Title: CE 22:5

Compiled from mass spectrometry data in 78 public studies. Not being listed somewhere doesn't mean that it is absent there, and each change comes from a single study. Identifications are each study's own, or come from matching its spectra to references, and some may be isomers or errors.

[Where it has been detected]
- blood plasma (Homo sapiens)	16 studies
- blood plasma (Mus musculus)	10 studies
- feces (Homo sapiens)	4 studies
- liver (Mus musculus)	4 studies
- kidney (Mus musculus)	3 studies
- blood serum (Homo sapiens)	2 studies
- Hep3B cells (Homo sapiens)	2 studies
- retina (Mus musculus)	2 studies
- sciatic nerve (Mus musculus)	2 studies
- bone marrow-derived macrophages (Mus musculus)	2 studies
- blood plasma (Rattus norvegicus)	2 studies
- feces (microbial community with Homo sapiens)	2 studies
- blood serum (Bos taurus)	1 study
- blood plasma (Canis lupus familiaris)	1 study
- 17CM98 cells (Canis lupus familiaris)	1 study
- Abram cells (Canis lupus familiaris)	1 study
- Angus cells (Canis lupus familiaris)	1 study
- Bliley cells (Canis lupus familiaris)	1 study
- C2 cells (Canis lupus familiaris)	1 study
- CML6M cells (Canis lupus familiaris)	1 study
- CMT12 cells (Canis lupus familiaris)	1 study
- CMT27 cells (Canis lupus familiaris)	1 study
- CTAC cells (Canis lupus familiaris)	1 study
- D17 cells (Canis lupus familiaris)	1 study
- DH82 cells (Canis lupus familiaris)	1 study
- Den-HSA cells (Canis lupus familiaris)	1 study
- Gracie cells (Canis lupus familiaris)	1 study
- HMPOS cells (Canis lupus familiaris)	1 study
- Kinsey cells (Canis lupus familiaris)	1 study
- Nike cells (Canis lupus familiaris)	1 study
- OS24 cells (Canis lupus familiaris)	1 study
- OSA8 cells (Canis lupus familiaris)	1 study
- SB cells (Canis lupus familiaris)	1 study
- Tyler1 cells (Canis lupus familiaris)	1 study
- Yamane cells (Canis lupus familiaris)	1 study
- Huh7 cells (Homo sapiens)	1 study
- Huh-7 Lok cells (Homo sapiens)	1 study
- GSC 8-11 cells (Homo sapiens)	1 study
- skeletal muscle (Homo sapiens)	1 study
- muscle (Homo sapiens)	1 study
- liver (Homo sapiens)	1 study
- subcutaneous adipose tissue (Homo sapiens)	1 study
- visceral adipose tissue (Homo sapiens)	1 study
- prostate (Homo sapiens)	1 study
- adipose stem cells (Homo sapiens)	1 study
- superior frontal grey matter (Homo sapiens)	1 study
- superior frontal white matter (Homo sapiens)	1 study
- superior parietal grey matter (Homo sapiens)	1 study
- superior parietal white matter (Homo sapiens)	1 study
- thyroid (Homo sapiens)	1 study
- A375 cells (Homo sapiens)	1 study
- umbilical cord blood plasma (Homo sapiens)	1 study
- aortic valve (Homo sapiens)	1 study
- U2OS cells (Homo sapiens)	1 study
- MCF-7 cells (Homo sapiens)	1 study
- T-47D cells (Homo sapiens)	1 study
- A549 cells (Homo sapiens)	1 study
- MIA PaCa-2 cells (Homo sapiens)	1 study
- HT-1080 cells (Homo sapiens)	1 study
- adrenal gland (Mus musculus)	1 study
- brain (Mus musculus)	1 study
- skeletal muscle (Mus musculus)	1 study
- small intestine (Mus musculus)	1 study
- testis (Mus musculus)	1 study
- dorsal root ganglion (Mus musculus)	1 study
- macrophages (Mus musculus)	1 study
- cecal contents (Mus musculus)	1 study
- heart (Mus musculus)	1 study
- liver tumor (Mus musculus)	1 study
- entorhinal cortex (Mus musculus)	1 study
- primary visual cortex (Mus musculus)	1 study
- blood serum (Mus musculus)	1 study
- heart ventricle (Mus musculus)	1 study
- mPDAC1 cells (Mus musculus)	1 study
- pancreatic cancer cells (Mus musculus)	1 study
- feces (Mus musculus)	1 study
- white adipose tissue (Myotis lucifugus)	1 study
- colon (Rattus norvegicus)	1 study
- intestinal neoplasm (Rattus norvegicus)	1 study
- blood serum (Rattus norvegicus)	1 study

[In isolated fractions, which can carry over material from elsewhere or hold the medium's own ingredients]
- corpus luteum, lipid droplets (Bos taurus)	1 study
- SH-SY5Y cells, endolysosomes (Homo sapiens)	1 study
- blood plasma, lipoprotein fractions (Mus musculus)	1 study
- kidney cortex, mitochondria (Rattus norvegicus)	1 study

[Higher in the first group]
- fibrotic vs mildly diseased section [tricuspid aortic valve tissue from female patients with fibro-calcific aortic valve disease]: 6.8-fold (n=6)
- calcific vs mildly diseased section [tricuspid aortic valve tissue from female patients with fibro-calcific aortic valve disease]: 4.7-fold (n=6)
- calcific vs mildly diseased section [tricuspid aortic valve tissue from male patients with fibro-calcific aortic valve disease]: 2.5-fold (n=8)
- calcific vs mildly diseased section [bicuspid aortic valve tissue from female patients with fibro-calcific aortic valve disease]: 5.1-fold (n=4)
- calcific vs mildly diseased section [bicuspid aortic valve tissue from male patients with fibro-calcific aortic valve disease]: 3.3-fold (n=4)
- swim training (4 weeks) vs non-swimming [blood plasma of adult male FVB/N mice]: 1.7-fold (n=6)
- trans vs cis unsaturated high-fat diet [blood plasma of Ldlr-/- mice fed a high-fat diet enriched in trans unsaturated fatty acids vs blood plasma of Ldlr-/- mice fed a high-fat diet enriched in cis unsaturated fatty acids]: 2-fold (n=10)
- acetylated LDL preload vs untreated [bone marrow-derived macrophages from male C57BL/6J mice]: 280-fold (n=4)
- TLR3 ligand (48 h) vs untreated [bone marrow-derived macrophages from male C57BL/6J mice]: 25-fold (n=4)
- TLR4 ligand (48 h) vs untreated [bone marrow-derived macrophages from male C57BL/6J mice]: 16-fold (n=4)
- TLR2 ligand (24 h) vs untreated [bone marrow-derived macrophages differentiated in culture from C57BL/6J mice]: 1.5-fold (n=4)
- TLR3 ligand (24 h) vs untreated [bone marrow-derived macrophages differentiated in culture from C57BL/6J mice]: 63-fold (n=4)
- TLR4 ligand (24 h) vs untreated [bone marrow-derived macrophages differentiated in culture from C57BL/6J mice]: 17-fold (n=4)
- TLR7 ligand (24 h) vs untreated [bone marrow-derived macrophages differentiated in culture from C57BL/6J mice]: 2.1-fold (n=4); this study has 3 more such comparisons
- TLR3 ligand (48 h) vs untreated, wild type [bone marrow-derived macrophages from C57BL/6J mice]: 32-fold (n=3)
- TLR4 ligand (48 h) vs untreated, wild type [bone marrow-derived macrophages from C57BL/6J mice]: 5.5-fold (n=4)
- TLR3 ligand (48 h) vs untreated, TRIF knockout [bone marrow-derived macrophages from C57BL/6J mice]: 2.1-fold (n=4)
- TLR3 ligand (48 h) vs untreated [bone marrow-derived macrophages from C57BL/6J mice]: 34-fold (n=4)
- TLR4 ligand (48 h) vs untreated [bone marrow-derived macrophages from C57BL/6J mice]: 2.9-fold (n=4)
- interferon-gamma vs untreated [bone marrow-derived macrophages from C57BL/6J mice, wild-type]: 5.7-fold (n=4)
- TLR3 ligand vs untreated [bone marrow-derived macrophages from C57BL/6J mice, wild-type]: 30-fold (n=4)
- TLR4 ligand vs untreated [bone marrow-derived macrophages from C57BL/6J mice, wild-type]: 2.6-fold (n=4)
- TLR4 ligand plus interferon-gamma vs untreated [bone marrow-derived macrophages from C57BL/6J mice, wild-type]: 23-fold (n=4)
- TLR4 ligand plus interferon-gamma vs untreated, in IFNAR knockout cells [bone marrow-derived macrophages from C57BL/6J mice, IFNAR knockout]: 4-fold (n=4)
- diet reversal to 10% fat vs continued high-fat diet, at 24 weeks [dorsal root ganglia of male C57BL/6 mice]: 1.9-fold (n=10)
- specific-pathogen-free microbiota vs germ-free [feces of adult C57BL/6 mice]: 2.8-fold (n=6)
- infarct region 24 h after ischemia/reperfusion vs sham control [left ventricle heart tissue of mice]: 7.3-fold (n=6)
- infarct region 3 days after ischemia/reperfusion vs sham control [left ventricle heart tissue of mice]: 24-fold (n=6)
- infarct region 7 days after ischemia/reperfusion vs sham control [left ventricle heart tissue of mice]: 5.3-fold (n=6)
- border region 24 h after ischemia/reperfusion vs sham control [left ventricle heart tissue of mice]: 3.9-fold (n=6)
- border region 3 days after ischemia/reperfusion vs sham control [left ventricle heart tissue of mice]: 27-fold (n=6)
- TgLC (tamoxifen-induced LIF) vs TgL control, both fasted [liver of TgL and TgLC transgenic mice injected with tamoxifen]: 9.2-fold (n=8)
- giredestrant (1 nM, 7 days) vs DMSO [human MCF-7 breast cancer cells]: 2.2-fold (n=4)
- palbociclib (200 nM, 7 days) vs DMSO [human MCF-7 breast cancer cells]: 2.4-fold (n=4)
- giredestrant plus palbociclib (7 days) vs DMSO [human MCF-7 breast cancer cells]: 14-fold (n=4)
- palbociclib (200 nM, 7 days) vs DMSO [human T-47D breast cancer cells]: 3-fold (n=4)
- giredestrant plus palbociclib (7 days) vs DMSO [human T-47D breast cancer cells]: 4.2-fold (n=4)
- dimerizer (8 h) vs untreated [human U2OS osteosarcoma cells expressing Dmr-PERK]: 3.4-fold (n=3)
- dimerizer (24 h) vs untreated [human U2OS osteosarcoma cells expressing Dmr-PERK]: 6.2-fold (n=3)

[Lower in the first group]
- db/db diabetic vs db/m control [blood plasma of mice]: 2.8-fold (n=5)
- tetracosactide (25 weeks) vs before treatment [blood plasma of fasted adult Beagle dogs in the tetracosactide study]: 2.5-fold (n=6)
- long-chain triglyceride ketogenic diet vs control diet [plasma of mice bearing WM3000 human melanoma xenografts]: 1.7-fold (n=12)
- LCT-MCT ketogenic diet vs control diet [plasma of mice bearing WM3000 human melanoma xenografts]: 1.7-fold (n=12)
- alkylglycerol diet vs standard chow, in non-transgenic mice [blood plasma of 26-week-old female mice]: 1.9-fold (n=11)
- streptozotocin-induced diabetes (16 weeks) vs non-diabetic vehicle [blood plasma of adult male FVB/NJ mice]: 3.6-fold (n=6)
- high fat diet vs control diet, in Chchd10 S55L mutant mice [serum of 250-day-old female mice]: 2-fold (n=6)
- TLR2 ligand (48 h) vs untreated [bone marrow-derived macrophages from male C57BL/6J mice]: 5.3-fold (n=4)
- TLR7 ligand (48 h) vs untreated [bone marrow-derived macrophages from male C57BL/6J mice]: 3.8-fold (n=4)
- TLR9 ligand (48 h) vs untreated [bone marrow-derived macrophages from male C57BL/6J mice]: 4.7-fold (n=4)
- TLR2 ligand (48 h) vs untreated [bone marrow-derived macrophages differentiated in culture from C57BL/6J mice]: 3-fold (n=4)
- TLR9 ligand (48 h) vs untreated [bone marrow-derived macrophages differentiated in culture from C57BL/6J mice]: 2.8-fold (n=4)
- TLR2 ligand (48 h) vs untreated [bone marrow-derived macrophages from C57BL/6J mice]: 3-fold (n=4)
- TLR9 ligand (48 h) vs untreated [bone marrow-derived macrophages from C57BL/6J mice]: 1.9-fold (n=4)
- interferon-gamma vs untreated, in IFNAR knockout cells [bone marrow-derived macrophages from C57BL/6J mice, IFNAR knockout]: 1.7-fold (n=4)
- LPS plus IFNγ vs untreated [bone marrow-derived macrophages from mice]: 12-fold (n=4)
- high-fat diet (placebo water) vs chow diet [cecal contents of C57BL/6J mice]: quantified only in B6 chow (n=3)
- high-fat diet vs control diet, at 16 weeks [dorsal root ganglia of male C57BL/6 mice]: 4.6-fold (n=10)
- high-fat diet vs control diet, at 24 weeks [dorsal root ganglia of male C57BL/6 mice]: 2.3-fold (n=10)
- vegan diet vs omnivore diet [stool of healthy adult volunteers]: 3.8-fold (n=8)
- border region 3 h after ischemia/reperfusion vs sham control [left ventricle heart tissue of mice]: 3.1-fold (n=6)
- lipid-depleted vs lipid-replete serum, in RPMI [KrasG12D; Trp53-null mouse pancreatic ductal adenocarcinoma cells (mPDAC1) cultured in RPMI-1640]: 30-fold (n=3)
- lipid-depleted vs lipid-replete serum, in TIFM [KrasG12D; Trp53-null mouse pancreatic ductal adenocarcinoma cells (mPDAC1) cultured in TIFM]: 3.3-fold (n=3)
- lipid-depleted vs lipid-replete serum, in TIFM + arginine [KrasG12D; Trp53-null mouse pancreatic ductal adenocarcinoma cells (mPDAC1) cultured in TIFM supplemented with 1.149 mM arginine]: 2.6-fold (n=3)
- 3 days after induction of differentiation vs preadipocytes [primary human subcutaneous white preadipocytes expanded in culture and differentiated into adipocytes]: 5.5-fold (n=3)
- GNB1 siRNA knockdown vs negative control siRNA [differentiated human subcutaneous adipocytes from cultured primary preadipocytes]: 1.7-fold (n=3)
- giredestrant (1 nM, 7 days) vs DMSO [human T-47D breast cancer cells]: 1.6-fold (n=4)
- obese vs lean, visceral depot [visceral white adipose tissue pools from humans]: 2.3-fold (n=3)

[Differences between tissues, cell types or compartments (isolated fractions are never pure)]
- infarct vs remote region 3 days after ischemia/reperfusion [left ventricle heart tissue of mice]: 4.9-fold higher (n=6)
- infarct vs remote region 7 days after ischemia/reperfusion [left ventricle heart tissue of mice]: 3.9-fold higher (n=6)